**SLC9B2 (Isoform of A0A9L0T2D2, Solute carrier family 9 member B2) in Equus caballus**

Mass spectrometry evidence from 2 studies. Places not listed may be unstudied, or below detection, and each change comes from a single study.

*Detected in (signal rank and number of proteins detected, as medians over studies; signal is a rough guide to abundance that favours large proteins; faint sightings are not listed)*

  left ventricle — no. 1400 of 2700 (1 study)
  left atrium — no. 1500 of 2800 (2 studies, 1400 to 1700)
  right atrium — no. 1600 of 3000 (1 study)